# Positive-mode lipid species in wild-type mouse heart on a control diet

Hearts were taken from 75-day-old wild-type mice that had been fed a standard high-carbohydrate control diet from before birth. Lipids were extracted from homogenized tissue with isopropanol and measured by reversed-phase LC-MS in positive ion mode. These mice are the wild-type reference for a study of CHCHD10 S55L knock-in mice, which develop a mitochondrial cardiomyopathy.

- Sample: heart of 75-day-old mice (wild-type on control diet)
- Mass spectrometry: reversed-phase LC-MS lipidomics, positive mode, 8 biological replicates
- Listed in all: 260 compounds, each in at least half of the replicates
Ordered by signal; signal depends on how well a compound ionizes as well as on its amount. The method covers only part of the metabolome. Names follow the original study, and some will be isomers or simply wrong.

- PC 40:6
- PC 38:6
- PC 38:4
- PC 36:1
- PE 40:6
- PC 40:5
- PC 40:8
- PC 38:5
- LPC 16:0
- LPC 18:0
- PE O-41:7
- PE 40:5
- PE 40:7
- PC 40:7
- PC 38:3
- SM 34:1;O2
- PC O-38:6
- SM 42:2;2O
- PI 38:4
- LPC 18:1
- SM 42:1;2O
- LPC 20:4
- PC 38:2
- TG 48:1
- TG 48:2
- DG 36:2
- PE 40:8
- PC O-38:5
- PC 37:4
- PC 38:1
- PC 30:0
- PC O-40:8
- PC O-32:0
- DG 34:1
- PC 39:6
- SM 42:3;2O
- PC O-40:7
- PC 39:4
- TG 48:0
- TG 46:1
- DG 38:4
- PE 34:2
- DG 34:2
- SM 41:2;2O
- PE 40:4
- LPC O-16:1
- PC 38:7
- SM 34:0;O2
- TG 48:3
- PC O-32:1
- PE P-36:2
- PC O-40:6
- LPE 18:0
- SM 36:2;O2
- PC 36:0
- Cer 36:1;O2
- PE 34:1
- DG 36:1
- PC O-38:4
- DG 38:5
- DG 36:4
- TG 46:2
- DG 38:2
- PI 36:2
- DG 40:6
- PC 32:2
- PE 41:6
- PC 31:0
- PE P-34:1
- DG 38:3
- TG 46:0
- SM 35:1;O2
- PE P-34:2
- LPC 16:1
- CE 20:4
- PS 38:4
- PI 36:4
- PE P-36:3
- SM 34:2;O2
- PI 38:3
- TG 49:1
- Cer 42:3;O2
- PC 39:5
- LPE 18:1
- SM 42:1;3O
- PC O-40:5
- Cer 41:2;O2
- PE P-36:1
- TG 48:4
- TG 49:2
- LPE 16:0
- PE 42:6
- DG 32:0
- TG 46:3
- PC O-41:8
- LPE 20:4
- PC O-40:9
- LPC 17:0
- DG 32:1
- CE 22:6
- PE 34:0
- SM 40:0;2O
- PI 36:3
- PE P-42:5
- DG 38:1
- TG 47:1
- PC 40:9
- CE 18:2
- PE 41:5
- SM 43:1;2O
- LPE O-16:1
- TG 47:0
- PC O-30:0
- PC O-40:4
- PS 38:3
- PS 36:2
- LPC 20:2
- PC 39:3
- DG 40:4
- TG 49:3
- DG 40:3
- TG 47:2
- PC 37:3
- PC O-38:3
- Cer 39:2;O2
- PE 42:10
- PE 32:0
- PE P-34:0
- PC 39:2
- LPC O-18:2
- DG 36:0
- SM 43:2;2O
- DG 42:7
- PE O-36:2
- DG 32:2
- LPE O-18:1
- SM 40:0;O3
- Cer 42:0;O3
- PE P-42:4
- PE P-42:6
- DG 42:6
- HexCer 42:1;O2
- SM 42:4;2O
- TG 40:0
- PE O-41:8
- LPE 18:2
- TG 48:2;O
- PI 38:6
- PE O-34:1
- DG 42:5
- SM 41:3;2O
- PI 39:4
- PE 42:5
- LPC 20:0
- PE 35:3 [seen in 5 of 8]
- PE 42:1
- Cer 43:1;O2
- DG O-38:7
- DG 42:2
- PC 30:1
- TG 49:4
- DG 42:8
- PE O-33:1
- PE 40:3
- PE 32:1
- DG O-38:6
- Cer 43:2;O2
- PI 37:4
- PI 36:1
- DG O-40:7
- PE 34:3
- DG 42:9
- SM 42:0;O3
- PC O-40:3
- HexCer 42:2;O2
- DG 42:4
- PE 35:2 [seen in 6 of 8]
- PC O-38:0
- SM 42:2;3O
- PE P-36:4
- TG 47:3
- DG 42:3
- Cer 42:1;O3
- DG 42:1
- PE O-34:2
- HexCer 41:1;O2
- TG 46:2;O
- Cer 35:1;O2
- DG 35:1
- PC O-41:7
- SM 34:0;O3
- TG 45:3;O
- TG 45:2;O
- PS 41:6
- CE 20:3 [seen in 7 of 8]
- PE 44:12
- PS 40:7
- Cer 46:0;O3
- BMP 36:2
- DG O-40:6
- DG O-40:8
- PS 38:6
- PS 40:2
- PI 38:2
- PS 40:1
- Cer 41:4;O3
- PC O-31:0 [seen in 4 of 8]
- TG 41:0
- PI 40:7
- LPC O-18:3
- HexCer 36:1;O2 [seen in 5 of 8]
- HexCer 34:1;O2 [seen in 5 of 8]
- PS 40:8
- PS 42:1
- PC 39:0
- CE 18:1 [seen in 7 of 8]
- PC O-41:6
- BMP 36:3
- TG 40:1;O
- Cer 42:4;O2
- TG 45:1;O
- SM 35:2;O2
- PI 37:5;O2
- DG 33:1
- PC O-40:10
- PS 42:10
- Cer 43:3;O2
- PS 36:4
- PS 42:4
- PI 39:5
- PC 32:3
- LPC 22:3
- PS 42:2
- PI 38:1
- PC 30:2
- PS 41:5
- BMP 40:8
- BMP 38:5
- SM 36:3;O2
- SM 34:2;O3
- PI 37:2
- LPE 20:3
- BMP 36:4
- LPC O-17:1
- LPC 24:1
- DG O-34:1
- PI 37:3 [seen in 7 of 8]
- LPC 22:2
- LPC 21:0
- BMP 38:6
- LPE 20:2
- LPE O-20:2
- SM 32:1;O3
- LPE 20:0
- LPE O-18:0
- PI 39:3 [seen in 4 of 8]
- SM 32:2;O2
- PC 32:4
- PI 40:8
- PI 36:5

Phosphatidylcholines with polyunsaturated chains, such as PC 40:6, PC 38:6 and PC 38:4, lead the list, which fits the docosahexaenoic and arachidonic acid-rich membranes of cardiac muscle. Lysophosphatidylcholines and sphingomyelins also rank high, while triacylglycerols and cholesteryl esters appear further down.